Rattus norvegicus AABR07071101.1, Glyceraldehyde-3-phosphate dehydrogenase

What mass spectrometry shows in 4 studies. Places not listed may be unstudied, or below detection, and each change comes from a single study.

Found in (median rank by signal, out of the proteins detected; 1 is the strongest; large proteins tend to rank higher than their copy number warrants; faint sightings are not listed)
- bone marrow mesenchymal stromal cells	#2000 of 7300 (1 study)
- skeletal muscle	#1400 of 3400 (1 study)
- PC12 cells	#1500 of 3900 (1 study)

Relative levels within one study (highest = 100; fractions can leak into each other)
- skeletal muscle 100, lung 10

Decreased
- colonic epithelial cells isolated from male Wistar Munich rats; bile acid diet (1% w/w, 10 days) vs control diet: 2.1x (n=5)